# Staphylococcus aureus sspA (Serine protease)

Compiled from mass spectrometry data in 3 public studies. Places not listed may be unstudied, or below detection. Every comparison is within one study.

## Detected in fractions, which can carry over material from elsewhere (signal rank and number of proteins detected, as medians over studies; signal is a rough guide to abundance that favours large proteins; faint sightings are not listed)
• cultured cells, culture medium  no. 18 of 950 (2 studies, 17 to 18)

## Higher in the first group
• 6 h vs 3 h of growth, in cells of Staphylococcus aureus USA300 LAC grown in TSB: 1.8x (n=4)
• 6 h vs 3 h of growth, in secreted proteins from Staphylococcus aureus USA300 LAC cultures grown in TSB: 2.4x (n=4)

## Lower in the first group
• 500 µM 2,2-dipyridyl (6 h) vs untreated, in Staphylococcus aureus USA300 LAC wild-type cells grown in TSB: 7.8x (n=3)